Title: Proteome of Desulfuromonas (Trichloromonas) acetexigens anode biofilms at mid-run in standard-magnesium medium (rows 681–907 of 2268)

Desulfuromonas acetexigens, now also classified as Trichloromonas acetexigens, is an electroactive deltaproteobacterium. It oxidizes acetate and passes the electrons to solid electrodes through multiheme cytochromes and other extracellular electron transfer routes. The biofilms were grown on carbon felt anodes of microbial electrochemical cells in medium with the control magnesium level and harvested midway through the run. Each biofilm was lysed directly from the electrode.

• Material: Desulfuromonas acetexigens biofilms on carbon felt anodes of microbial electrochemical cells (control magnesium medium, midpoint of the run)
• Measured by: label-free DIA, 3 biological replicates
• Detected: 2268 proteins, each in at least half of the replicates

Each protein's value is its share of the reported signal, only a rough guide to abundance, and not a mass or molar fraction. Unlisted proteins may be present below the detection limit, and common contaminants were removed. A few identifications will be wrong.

• FL622_10245 – ABC-type glycine betaine transport system substrate-binding domain-containing protein: 0.016%
• FL622_16620 – UPF0316 protein FL622_16620: 0.016%
• FL622_02195 – Cofactor-independent phosphoglycerate mutase: 0.016%
• cbiE – Precorrin-6y C5,15-methyltransferase (Decarboxylating) subunit CbiE: 0.016%
• glmM – Phosphoglucosamine mutase: 0.016%
• FL622_12100 – histidine kinase: 0.016%
• atpC – ATP synthase epsilon chain: 0.016%
• FL622_04675 – Phosphomannomutase: 0.016%
• FL622_15935 – GntR family transcriptional regulator: 0.016%
• FL622_14920 – Cyclic nucleotide-binding domain-containing protein: 0.016%
• fabH – Beta-ketoacyl-[acyl-carrier-protein] synthase III: 0.016%
• fabZ – 3-hydroxyacyl-[acyl-carrier-protein] dehydratase FabZ: 0.016%
• FL622_04420 – 2-oxo acid dehydrogenase subunit E2: 0.016%
• FL622_07255 – Uncharacterized protein: 0.015%
• FL622_03395 – Molybdopterin molybdenumtransferase: 0.015%
• FL622_07725 – PDZ domain-containing protein: 0.015%
• FL622_07595 – PEGA domain-containing protein: 0.015%
• FL622_01960 – histidine kinase: 0.015%
• FL622_07635 – 2-oxoacid:acceptor oxidoreductase subunit alpha: 0.015%
• FL622_13040 – Divergent polysaccharide deacetylase family protein: 0.015%
• meaB – Methylmalonyl Co-A mutase-associated GTPase MeaB: 0.015%
• dnaB – Replicative DNA helicase: 0.015%
• FL622_02235 – Cation transporter: 0.015%
• FL622_11355 – Uncharacterized protein: 0.015%
• FL622_04710 – LysM peptidoglycan-binding domain-containing protein: 0.015%
• FL622_00895 – MCE family protein: 0.015%
• FL622_15665 – DUF2868 domain-containing protein: 0.015%
• accB – Biotin carboxyl carrier protein of acetyl-CoA carboxylase: 0.015%
• FL622_02885 – Toll/interleukin-1 receptor domain-containing protein: 0.015%
• rpe – Ribulose-phosphate 3-epimerase: 0.015%
• selB – Selenocysteine-specific elongation factor: 0.015%
• FL622_06520 – M3 family oligoendopeptidase: 0.015%
• argH – Argininosuccinate lyase: 0.015%
• FL622_06810 – FecR protein domain-containing protein: 0.015%
• glnE – Bifunctional glutamine synthetase adenylyltransferase/adenylyl-removing enzyme: 0.015%
• polA – DNA polymerase I: 0.015%
• mtnP – S-methyl-5'-thioadenosine phosphorylase: 0.015%
• FL622_12820 – 6-bladed beta-propeller: 0.015%
• ntrC – DNA-binding transcriptional regulator NtrC: 0.015%
• FL622_09755 – HAMP domain-containing protein: 0.015%
• FL622_11995 – Class I SAM-dependent methyltransferase: 0.015%
• fliF – Flagellar M-ring protein: 0.015%
• FL622_14010 – Restriction endonuclease: 0.015%
• prfA – Peptide chain release factor 1: 0.014%
• FL622_01675 – Fic/DOC family protein: 0.014%
• malQ – 4-alpha-glucanotransferase: 0.014%
• ppsA – Phosphoenolpyruvate synthase: 0.014%
• FL622_06110 – DUF374 domain-containing protein: 0.014%
• FL622_13215 – Helix-turn-helix domain-containing protein: 0.014%
• FL622_16580 – Glycolate oxidase iron-sulfur subunit: 0.014%
• serB – Phosphoserine phosphatase: 0.014%
• hemA – Glutamyl-tRNA reductase: 0.014%
• FL622_13075 – Type II secretion system protein: 0.014%
• FL622_10910 – Uncharacterized protein: 0.014%
• FL622_12105 – AsmA-like C-terminal domain-containing protein: 0.014%
• FL622_00920 – Ribosome-associated ATPase/putative transporter RbbA: 0.014%
• FL622_09075 – Tetratricopeptide repeat protein: 0.014%
• larC – Putative nickel insertion protein: 0.014%
• FL622_15860 – CoB--CoM heterodisulfide reductase iron-sulfur subunit A family protein: 0.014%
• pyrK – Dihydroorotate dehydrogenase B (NAD(+)), electron transfer subunit: 0.014%
• FL622_14775 – HlyC/CorC family transporter: 0.014%
• FL622_09260 – DUF2807 domain-containing protein: 0.014%
• FL622_01710 – MCE family protein: 0.014%
• FL622_08200 – Chemotaxis protein CheV: 0.014%
• birA – Bifunctional ligase/repressor BirA: 0.014%
• FL622_15425 – GRAM domain-containing protein: 0.014%
• FL622_12495 – C4-dicarboxylate ABC transporter: 0.014%
• FL622_15325 – Aminopeptidase P family protein: 0.014%
• FL622_14935 – Sigma-54-dependent Fis family transcriptional regulator: 0.014%
• aroK – Shikimate kinase: 0.014%
• pap – Polyphosphate:AMP phosphotransferase: 0.014%
• FL622_09990 – SAM-dependent methyltransferase: 0.014%
• hflK – Protein HflK: 0.014%
• FL622_07980 – Response regulator: 0.014%
• FL622_06115 – ABC transporter ATP-binding protein: 0.014%
• FL622_03635 – DUF3422 domain-containing protein: 0.013%
• FL622_02135 – Phosphatidate cytidylyltransferase: 0.013%
• FL622_13830 – TIGR03960 family B12-binding radical SAM protein: 0.013%
• FL622_13415 – Inositol-1-monophosphatase: 0.013%
• mutS – DNA mismatch repair protein MutS: 0.013%
• nnrE – Bifunctional NAD(P)H-hydrate repair enzyme: 0.013%
• FL622_01280 – MerR family transcriptional regulator: 0.013%
• panB – 3-methyl-2-oxobutanoate hydroxymethyltransferase: 0.013%
• FL622_08955 – U32 family peptidase: 0.013%
• FL622_08480 – Acyl-CoA carboxylase subunit beta: 0.013%
• FL622_01755 – Stage 0 sporulation family protein: 0.013%
• FL622_08770 – Beta-ketoacyl-[acyl-carrier-protein] synthase family protein: 0.013%
• fmt – Methionyl-tRNA formyltransferase: 0.013%
• prsT – PEP-CTERM system TPR-repeat protein PrsT: 0.013%
• rhlB – ATP-dependent RNA helicase RhlB: 0.013%
• fabG – 3-oxoacyl-ACP reductase FabG: 0.013%
• topA – DNA topoisomerase 1: 0.013%
• FL622_06160 – ABC transporter ATP-binding protein: 0.013%
• map – Methionine aminopeptidase: 0.013%
• FL622_04705 – peptidoglycan lytic exotransglycosylase: 0.013%
• cydB – Cytochrome d ubiquinol oxidase subunit II: 0.013%
• rsmD – 16S rRNA (Guanine(966)-N(2))-methyltransferase RsmD: 0.013%
• FL622_13625 – Radical SAM protein: 0.013%
• amrS – AmmeMemoRadiSam system radical SAM enzyme: 0.013%
• FL622_11975 – Class I SAM-dependent rRNA methyltransferase: 0.013%
• FL622_08350 – DUF615 domain-containing protein: 0.013%
• FL622_15075 – HlyD family efflux transporter periplasmic adaptor subunit: 0.013%
• FL622_02145 – DUF1795 domain-containing protein: 0.013%
• glgP – glycogen phosphorylase: 0.013%
• FL622_12180 – AAA family ATPase: 0.013%
• dnaX – DNA polymerase III subunit gamma/tau: 0.013%
• uvrA – UvrABC system protein A: 0.013%
• FL622_05580 – BIG2 domain-containing protein: 0.013%
• FL622_04015 – Response regulator transcription factor: 0.013%
• FL622_14930 – histidine kinase: 0.013%
• FL622_09680 – FAD-binding protein: 0.013%
• pyrE – Orotate phosphoribosyltransferase: 0.013%
• FL622_16090 – ABC transporter substrate-binding protein: 0.013%
• FL622_05255 – Carbon-nitrogen hydrolase: 0.013%
• FL622_04680 – ATP-dependent DNA helicase: 0.013%
• FL622_00715 – Thioesterase: 0.013%
• FL622_00790 – NAD-dependent epimerase: 0.013%
• FL622_01445 – Type II toxin-antitoxin system RelE/ParE family toxin: 0.013%
• clpA – ATP-dependent Clp protease ATP-binding subunit ClpA: 0.013%
• FL622_07280 – ATP-grasp domain-containing protein: 0.013%
• mscL – Large-conductance mechanosensitive channel: 0.013%
• hemH – Ferrochelatase: 0.013%
• FL622_10260 – HEAT repeat domain-containing protein: 0.012%
• FL622_08505 – StlD/DarB family beta-ketosynthase: 0.012%
• ptsP – phosphoenolpyruvate--protein phosphotransferase: 0.012%
• FL622_13750 – Carbon starvation protein A: 0.012%
• FL622_01520 – Phenylacetate-coenzyme A ligase: 0.012%
• FL622_14785 – acylphosphatase: 0.012%
• FL622_02630 – KpsF/GutQ family sugar-phosphate isomerase: 0.012%
• trpC – Indole-3-glycerol phosphate synthase: 0.012%
• FL622_09430 – Smr domain-containing protein: 0.012%
• FL622_09415 – ABC-F family ATP-binding cassette domain-containing protein: 0.012%
• FL622_01060 – Site-2 protease family protein: 0.012%
• obgE – GTPase Obg: 0.012%
• mraY – Phospho-N-acetylmuramoyl-pentapeptide-transferase: 0.012%
• FL622_06930 – TIGR03016 family PEP-CTERM system-associated outer membrane protein: 0.012%
• gpsA – Glycerol-3-phosphate dehydrogenase: 0.012%
• lptA – Lipopolysaccharide transport periplasmic protein LptA: 0.012%
• FL622_07080 – Thiamine pyrophosphate-binding protein: 0.012%
• FL622_06565 – Helix-turn-helix domain-containing protein: 0.012%
• FL622_04470 – Chain length-determining protein: 0.012%
• FL622_04890 – glutamate dehydrogenase: 0.012%
• FL622_02180 – 2-oxoglutarate oxidoreductase: 0.012%
• FL622_10230 – Diguanylate cyclase: 0.012%
• FL622_02210 – N-acetylmuramoyl-L-alanine amidase: 0.012%
• FL622_14085 – Flagellar biosynthesis protein FlgM: 0.012%
• FL622_14980 – AAA family ATPase: 0.012%
• rmuC – DNA recombination protein RmuC: 0.012%
• FL622_10090 – AarF/ABC1/UbiB kinase family protein: 0.012%
• mutL – DNA mismatch repair protein MutL: 0.012%
• selA – L-seryl-tRNA(Sec) selenium transferase: 0.012%
• FL622_04360 – 2-oxo acid dehydrogenase subunit E2: 0.012%
• FL622_15210 – histidine kinase: 0.012%
• FL622_13100 – Pilus assembly protein PilB: 0.012%
• FL622_08655 – DUF445 family protein: 0.012%
• lpxA – Acyl-ACP--UDP-N-acetylglucosamine O-acyltransferase: 0.012%
• hflC – Protein HflC: 0.012%
• lnt – Apolipoprotein N-acyltransferase: 0.012%
• proB – Glutamate 5-kinase: 0.012%
• FL622_00385 – DUF885 domain-containing protein: 0.012%
• rpsM – 30S ribosomal protein S13: 0.012%
• rapZ – Nucleotide-binding protein FL622_02585: 0.012%
• FL622_05195 – DUF1499 domain-containing protein: 0.012%
• ubiE – Ubiquinone/menaquinone biosynthesis C-methyltransferase UbiE: 0.012%
• rlmKL – Ribosomal RNA large subunit methyltransferase K/L: 0.012%
• FL622_10275 – CRTAC1 family protein: 0.012%
• FL622_03980 – Helix-turn-helix domain-containing protein: 0.012%
• FL622_06920 – SPOR domain-containing protein: 0.011%
• nspC – Carboxynorspermidine/carboxyspermidine decarboxylase: 0.011%
• FL622_13335 – ABC-F family ATP-binding cassette domain-containing protein: 0.011%
• FL622_11710 – ATP-binding protein: 0.011%
• FL622_12385 – Alpha/beta fold hydrolase: 0.011%
• FL622_16050 – Tetratricopeptide repeat protein: 0.011%
• FL622_04815 – Virulence RhuM family protein: 0.011%
• FL622_05055 – ATP-binding protein: 0.011%
• FL622_16325 – DEAD/DEAH box helicase: 0.011%
• FL622_12125 – Uncharacterized protein: 0.011%
• FL622_11965 – Peptidyl-prolyl cis-trans isomerase: 0.011%
• FL622_03290 – Nucleoside diphosphate kinase regulator: 0.011%
• FL622_06125 – DegT/DnrJ/EryC1/StrS family aminotransferase: 0.011%
• FL622_13080 – Type II secretion system protein GspC N-terminal domain-containing protein: 0.011%
• lptD – LPS-assembly protein LptD: 0.011%
• FL622_06185 – HlyC/CorC family transporter: 0.011%
• FL622_04855 – site-specific DNA-methyltransferase (adenine-specific): 0.011%
• FL622_03950 – Dihydrolipoamide acetyltransferase component of pyruvate dehydrogenase complex: 0.011%
• dksA – RNA polymerase-binding transcription factor DksA: 0.011%
• FL622_12205 – Electron transfer flavoprotein subunit beta/FixA family protein: 0.011%
• nqrF – Na(+)-translocating NADH-quinone reductase subunit F: 0.011%
• FL622_07115 – histidine kinase: 0.011%
• FL622_11715 – Small-conductance mechanosensitive channel: 0.011%
• rplW – 50S ribosomal protein L23: 0.011%
• FL622_11080 – ATP-grasp domain-containing protein: 0.011%
• FL622_10960 – Circularly permuted type 2 ATP-grasp protein: 0.011%
• rph – Ribonuclease PH: 0.011%
• FL622_06040 – Glycosyltransferase: 0.011%
• FL622_15750 – HD-GYP domain-containing protein: 0.011%
• FL622_04480 – TIGR03016 family PEP-CTERM system-associated outer membrane protein: 0.011%
• nadD – Probable nicotinate-nucleotide adenylyltransferase: 0.011%
• rpoZ – DNA-directed RNA polymerase subunit omega: 0.011%
• FL622_13350 – Diguanylate cyclase: 0.011%
• FL622_04590 – ATP-grasp domain-containing protein: 0.011%
• FL622_00600 – HD domain-containing protein: 0.011%
• FL622_07945 – DNA 3'-5' helicase: 0.011%
• FL622_07735 – Phospholipase A1: 0.011%
• thiC – Phosphomethylpyrimidine synthase: 0.011%
• FL622_13000 – Sensor domain-containing diguanylate cyclase: 0.011%
• larB – Nickel pincer cofactor biosynthesis protein LarB: 0.011%
• FL622_11295 – Complex I NDUFA9 subunit family protein: 0.011%
• pcm – Protein-L-isoaspartate O-methyltransferase: 0.011%
• FL622_09965 – Serine protein kinase PrkA: 0.011%
• FL622_04465 – Sugar ABC transporter substrate-binding protein: 0.011%
• waaF – Lipopolysaccharide heptosyltransferase II: 0.011%
• FL622_05400 – Cytidine deaminase: 0.011%
• FL622_02940 – Cytochrome C: 0.011%
• FL622_04440 – histidine kinase: 0.011%
• lepA – Elongation factor 4: 0.011%
• FL622_13120 – 6-bladed beta-propeller: 0.011%
• FL622_09605 – Type II secretion system protein E: 0.01%
• FL622_10240 – DUF362 domain-containing protein: 0.01%
• FL622_09395 – histidine kinase: 0.01%
• FL622_06940 – FlgD Ig-like domain-containing protein: 0.01%
• FL622_13190 – Peptidase M16: 0.01%
• FL622_00750 – SpoIIE family protein phosphatase: 0.01%
• FL622_07390 – Rrf2 family transcriptional regulator: 0.01%
• dacA – Diadenylate cyclase: 0.01%
• rseP – Zinc metalloprotease: 0.01%
• FL622_01460 – Flavodoxin family protein: 0.01%